## USP22 (Ubiquitin carboxyl-terminal hydrolase) in Chlorocebus sabaeus

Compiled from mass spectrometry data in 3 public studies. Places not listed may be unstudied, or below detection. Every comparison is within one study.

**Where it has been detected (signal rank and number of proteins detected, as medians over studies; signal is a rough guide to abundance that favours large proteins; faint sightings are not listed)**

  Vero E6 cells — #2000 of 5100 (2 studies, 1200 to 2700)
  Vero E6 cells (Chlorocebus sabaeus with Severe acute respiratory syndrome coronavirus 2) — #2300 of 5200 (2 studies, 2200 to 2400)
  COS-7 cells — #5500 of 7900 (1 study)

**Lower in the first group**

  Vero E6 African green monkey kidney cells | SARS-CoV-2 infection (24 h) vs mock | 1.7× (n=3)